## ENSRNOG00000063112 UDP-glucose glycoprotein glucosyltransferase 2 in Rattus norvegicus [A0A8I6AAP2]

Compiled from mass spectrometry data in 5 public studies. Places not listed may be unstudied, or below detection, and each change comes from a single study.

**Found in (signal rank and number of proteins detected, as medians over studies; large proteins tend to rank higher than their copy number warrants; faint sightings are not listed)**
bone marrow mesenchymal stromal cells — no. 1600 of 7300 (1 study)
R28 cells — no. 1400 of 4200 (1 study)
testis — no. 1800 of 5600 (1 study)
neurointermediate lobe of pituitary — no. 2100 of 7000 (1 study)
cardiomyocyte-neuron co-culture — no. 1600 of 2500 (1 study)

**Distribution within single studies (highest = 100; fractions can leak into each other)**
testis 100, lung 9

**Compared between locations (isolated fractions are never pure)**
Rattus norvegicus | testis vs kidney | quantified only in testis (n=4)